MNAT1, CDK-activating kinase assembly factor MAT1, Homo sapiens (entries 1 to 180 of 361)

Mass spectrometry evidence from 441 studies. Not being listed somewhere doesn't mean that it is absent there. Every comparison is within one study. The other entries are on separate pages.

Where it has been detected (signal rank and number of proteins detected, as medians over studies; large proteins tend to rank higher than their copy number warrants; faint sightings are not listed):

myotubes; no. 880 of 4800 (1 study)
BeWo b30 cells; no. 1200 of 4000 (1 study)
HBEC3-KT cells; no. 1300 of 4600 (1 study)
KYSE-270 cells; no. 1900 of 8300 (1 study)
RC-K8 cells; no. 1900 of 7800 (1 study)
OV81.2 cells; no. 2000 of 7200 (1 study)
SU.86.86 cells; no. 2100 of 7900 (1 study)
pancreatic cancer cells; no. 1900 of 6300 (1 study)
MD55A3 cells; no. 2200 of 7700 (1 study)
SK-MEL-147 cells; no. 2400 of 8000 (1 study)
mammary xenograft tumor (Homo sapiens with Mus musculus); no. 2600 of 8100 (1 study)
KM12 cells; no. 2400 of 6700 (1 study)
fibroblasts (Homo sapiens with Human betaherpesvirus 5); no. 2400 of 6900 (1 study)
BLM cells; no. 2600 of 7700 (1 study)
A431 cells; no. 2700 of 8000 (2 studies, 2500 to 2800)
NCI-H1975 cells; no. 2700 of 7900 (1 study)
SCC13 cells; no. 2000 of 4400 (1 study)
Hs 578T cells; no. 2300 of 5500 (1 study)
A1847 cells; no. 2100 of 4400 (1 study)
MFM223 and MDA-MB-231 cells; no. 2600 of 6900 (1 study)
Flp-In T-REx 293 cells; no. 2900 of 8300 (1 study)
melanoma cells; no. 2800 of 7400 (1 study)
Flp-In 293 cells; no. 2900 of 7700 (1 study)
VM-Cub-1 cells; no. 1600 of 2400 (1 study)
colon cancer cells; no. 2600 of 6100 (1 study)
EBC-1 cells; no. 2300 of 5000 (2 studies, 1800 to 2800)
SEM cells; no. 3000 of 8100 (1 study)
SW1990 cells; no. 2800 of 7000 (1 study)
cancer cell lines; no. 2800 of 6900 (2 studies, 2200 to 3400)
HFFF-TERT fibroblasts (Homo sapiens with Human betaherpesvirus 5); no. 2800 of 7000 (2 studies, 2600 to 3000)
dermal microvascular endothelial cells; no. 2700 of 6700 (2 studies, 2500 to 3000)
OVCAR-3 cells; no. 3100 of 8700 (2 studies, 2700 to 3500)
A375R cells; no. 2500 of 5600 (1 study)
RKO cells; no. 2900 of 7000 (5 studies, 1900 to 3100)
mesangial cells; no. 2800 of 6800 (1 study)
Jurkat cells; no. 2800 of 6500 (13 studies, middle half 2400 to 3600)
OCI-Ly1 cells; no. 3100 of 7900 (1 study)
osteosarcoma cells; no. 3000 of 7100 (1 study)
NALM-6 cells; no. 3200 of 8100 (1 study)
HAP1 cells; no. 3000 of 7100 (9 studies, middle half 2700 to 3300)
SK-MEL-239 cells; no. 2500 of 4700 (1 study)
HaCaT cells (Homo sapiens with Human alphaherpesvirus 1); no. 2700 of 5800 (1 study)
SK-MEL-28 cells; no. 3800 of 11000 (1 study)
imBMEP-A cells; no. 2200 of 3500 (1 study)
NT2-D1 cells; no. 2600 of 4800 (1 study)
U-87 MG cells; no. 3300 of 7900 (2 studies, 2800 to 3800)
olfactory neuroepithelial cells; no. 2000 of 2900 (1 study)
hematopoietic stem cells; no. 2200 of 3500 (1 study)
A375 cells; no. 2900 of 6200 (9 studies, middle half 2600 to 3100)
RPMI-8226 cells; no. 2900 of 6200 (2 studies, 2800 to 3000)
MDA-MB-231 cells; no. 2800 of 5700 (17 studies, middle half 2400 to 3300)
pluripotent stem cells; no. 2800 of 5600 (1 study)
MEL202 R625G-DEG cells; no. 3300 of 7900 (1 study)
H1975 cells; no. 2000 of 3000 (1 study)
A549 cells (Homo sapiens with Influenza A virus); no. 3500 of 8600 (3 studies, 2700 to 3900)
SNU-C5 cells (Homo sapiens with Escherichia coli); no. 3600 of 9100 (1 study)
lymphoma cell lines; no. 3600 of 9100 (1 study)
U2OS cells; no. 3100 of 6700 (12 studies, middle half 2600 to 3500)
EGI-1 cells; no. 2900 of 5800 (1 study)
HUVEC-CS cells; no. 2900 of 5900 (1 study)
OECM-1 cells; no. 3100 of 6700 (1 study)
OV231 cells; no. 3200 of 7200 (1 study)
K562 cells; no. 3100 of 6900 (17 studies, middle half 2700 to 3700)
Huh7 cells (Homo sapiens with Severe acute respiratory syndrome coronavirus 2); no. 2900 of 5900 (2 studies, 2300 to 3500)
colorectal cancer organoids; no. 3000 of 6200 (1 study)
A2780 cells; no. 3300 of 7600 (2 studies, 3300 to 3400)
SK-MEL-2 cells; no. 3100 of 6600 (1 study)
HCT116 cells; no. 3100 of 6500 (20 studies, middle half 2800 to 3600)
A549 cells (Homo sapiens with Severe acute respiratory syndrome coronavirus 2); no. 3000 of 6000 (2 studies, 2200 to 3800)
DLD-1 cells; no. 2600 of 4600 (5 studies, 1700 to 4600)
SNU-C5 cells; no. 3400 of 8000 (1 study)
COR-L24 cells; no. 3600 of 8500 (1 study)
Kasumi-1 cells; no. 2600 of 4500 (3 studies, 2500 to 3600)
cervical squamous cell carcinoma cells; no. 3100 of 6300 (1 study)
LM2 cells; no. 3300 of 7100 (1 study)
SaOS-2 cells; no. 2900 of 5400 (2 studies, 1800 to 4000)
Caco-2 cells (Homo sapiens with Severe acute respiratory syndrome coronavirus 2); no. 3100 of 6100 (2 studies, 2400 to 3800)
HMC3 cells; no. 3500 of 8100 (2 studies, 3100 to 4000)
1321N1 cells; no. 4100 of 11000 (1 study)
MIA PaCa-2 cells; no. 3100 of 6100 (7 studies, 2800 to 3800)
MEG-01 cells; no. 3400 of 7300 (2 studies, 3300 to 3400)
U1 cells (Homo sapiens with Human immunodeficiency virus 1); no. 3200 of 6400 (1 study)
hESC-derived organoids; no. 3300 of 7200 (1 study)
AML cells; no. 3100 of 6200 (2 studies, 2900 to 3300)
jejunal enteroids; no. 3200 of 6700 (1 study)
OVCAR-8 cells; no. 3100 of 6300 (2 studies, 2200 to 4000)
MCF-7 cells; no. 3300 of 6900 (15 studies, middle half 3000 to 4000)
luminal progenitor cells; no. 3100 of 5800 (1 study)
293T cells; no. 3500 of 7600 (1 study)
mesenchymal stem cells; no. 3300 of 6900 (2 studies, 3100 to 3500)
giant cell tumor of bone cells; no. 3400 of 7000 (1 study)
low-grade serous ovarian carcinoma cell lines; no. 3000 of 5500 (1 study)
293T cells (Homo sapiens with Severe acute respiratory syndrome coronavirus 2); no. 3500 of 7600 (1 study)
T cells; no. 2700 of 4400 (1 study)
NCI-H23 cells; no. 3100 of 6100 (2 studies, 2100 to 4200)
AMO-1 cells; no. 2900 of 5300 (1 study)
A549 cells (Homo sapiens with Human adenovirus C serotype 5); no. 3100 of 5600 (1 study)
HaCaT cells; no. 3700 of 8400 (3 studies, 2600 to 4000)
TT cells; no. 3700 of 8100 (1 study)
VL-17A cells; no. 3300 of 6100 (1 study)
fibroblasts (Homo sapiens with human cytomegalovirus); no. 3400 of 6600 (1 study)
mammary epithelial and breast cancer cell lines; no. 2700 of 4300 (1 study)
tumor pericytes; no. 3100 of 5600 (1 study)
OCI-AML2 cells; no. 3000 of 5200 (2 studies, 1800 to 4200)
JeKo-1 cells; no. 3100 of 5500 (1 study)
MDA-MB-468 cells; no. 3900 of 8800 (2 studies, 3500 to 4300)
A549 cells; no. 3600 of 7300 (17 studies, middle half 3100 to 4200)
NCI-H292 cells; no. 3200 of 6000 (1 study)
U937 cells; no. 3400 of 6400 (3 studies, 3300 to 3800)
pericytes (Homo sapiens with Severe acute respiratory syndrome coronavirus 2); no. 3400 of 6500 (1 study)
SH-SY5Y cells; no. 3700 of 8000 (10 studies, middle half 3600 to 4700)
AC16 cells; no. 3400 of 6500 (2 studies, 3000 to 3700)
HT-1080 cells; no. 3400 of 6600 (4 studies, 2500 to 3800)
Calu-3 cells (Homo sapiens with Severe acute respiratory syndrome coronavirus 2); no. 3600 of 7400 (3 studies, 3400 to 4400)
SCaBER cells; no. 3100 of 5400 (1 study)
A549-ACE2 cells; no. 3300 of 6300 (1 study)
THP-1 cells; no. 3300 of 6100 (5 studies, 2900 to 4000)
UT-7 cells; no. 3200 of 5900 (1 study)
OCI-AML3 cells; no. 3000 of 5200 (2 studies, 2200 to 3900)
mobilized peripheral blood CD34+ cells; no. 3900 of 8300 (1 study)
MOLT-4 cells; no. 3200 of 5600 (2 studies, 2400 to 3900)
naive pluripotent stem cells; no. 2800 of 4300 (1 study)
HEK293 cells; no. 3600 of 7200 (24 studies, middle half 3200 to 3900)
HEK293T cells; no. 3400 of 6400 (24 studies, middle half 2900 to 4000)
pericytes (Homo sapiens with Human immunodeficiency virus 1 with Severe acute respiratory syndrome coronavirus 2); no. 3400 of 6500 (1 study)
HPAC cells; no. 3300 of 6100 (1 study)
CD34+ hematopoietic stem/progenitor cells; no. 3600 of 7000 (1 study)
LS180 cells; no. 4500 of 11000 (1 study)
ARPE-19 cells; no. 3900 of 8300 (1 study)
A549-ACE2 cells (Homo sapiens with Severe acute respiratory syndrome coronavirus 2); no. 3400 of 6300 (1 study)
SKOV3-IP1 cells; no. 3400 of 6300 (1 study)
SK-N-BE(2) cells; no. 3500 of 6800 (2 studies, 3200 to 3900)
MCF7 and T47D cells; no. 3700 of 7400 (1 study)
NCI-H1568 cells; no. 3600 of 7200 (1 study)
leukemic stem/progenitor cells; no. 3800 of 7800 (1 study)
H1299 cells; no. 3700 of 7300 (3 studies, 2500 to 4700)
HT-29 cells; no. 4000 of 8300 (4 studies, 3500 to 5400)
T2 cells; no. 3000 of 4700 (1 study)
glioma stem cells; no. 4000 of 8500 (2 studies, 3600 to 4400)
peripheral blood AML blasts; no. 3200 of 5500 (1 study)
SiHa cells (Homo sapiens with Human papillomavirus type 16); no. 2700 of 3900 (1 study)
PANC-1 cells; no. 3900 of 7800 (3 studies, 2300 to 4000)
cultured cancer cells; no. 4000 of 8300 (1 study)
H460 cells; no. 3500 of 6500 (1 study)
PLB-985 cells; no. 3400 of 5900 (1 study)
Hep3B2.1-7 cells; no. 3600 of 6600 (1 study)
EA.hy926 cells; no. 4000 of 7900 (2 studies, 3500 to 4400)
SW480 cells; no. 3700 of 6900 (7 studies, 2900 to 4200)
Calu-3 cells; no. 3800 of 7400 (2 studies, 3400 to 4300)
ovarian clear cell carcinoma cells; no. 3500 of 6100 (1 study)
bone marrow mesenchymal stem cells; no. 3800 of 7100 (1 study)
AC16 cells (Homo sapiens with Severe acute respiratory syndrome coronavirus 2); no. 3000 of 4400 (1 study)
embryonic stem cells; no. 3800 of 7200 (5 studies, 2800 to 5700)
HL-60 cells; no. 3400 of 5600 (2 studies, 2800 to 4000)
1BR3-hTERT cells; no. 3900 of 7400 (1 study)
trophectoderm-like cells; no. 4200 of 8600 (1 study)
SUM159PT cells; no. 3600 of 6400 (3 studies, 2900 to 3700)
breast tumor; no. 3100 of 4600 (1 study)
KBM-7 cells; no. 4000 of 7500 (1 study)
trophoblast stem cells; no. 3000 of 4400 (1 study)
lentoid bodies; no. 4300 of 8700 (1 study)
DU145 cells; no. 3600 of 6200 (2 studies, 3500 to 3700)
MM.1S cells; no. 3900 of 7100 (2 studies, 3800 to 3900)
T24 cells; no. 4000 of 7700 (2 studies, 3200 to 4900)
Huh7 cells; no. 4000 of 7500 (8 studies, middle half 3600 to 4200)
NCI-H2030 cells; no. 3700 of 6200 (1 study)
PC-3 cells; no. 4000 of 7500 (4 studies, 3100 to 5200)
keratinocytes; no. 3300 of 4900 (1 study)
SNU-423 cells; no. 3800 of 6600 (1 study)
GAMG cells; no. 3900 of 7000 (2 studies, 3600 to 4200)
foreskin fibroblasts; no. 4000 of 7200 (1 study)
fibroblasts; no. 4000 of 7300 (3 studies, 3500 to 5000)
T47D cells; no. 3600 of 5800 (2 studies, 2700 to 4500)
MV4-11 cells; no. 4000 of 7400 (3 studies, 3700 to 4900)
H441 cells; no. 4200 of 7700 (2 studies, 4100 to 4300)
VCaP cells; no. 4000 of 7100 (1 study)
peripheral blood leukemia cells; no. 3600 of 5600 (3 studies, 3500 to 3800)
TEX cells; no. 3900 of 6800 (1 study)
MM6 cells; no. 3700 of 5900 (1 study)
SW620 cells; no. 3900 of 6800 (3 studies, 3400 to 4300)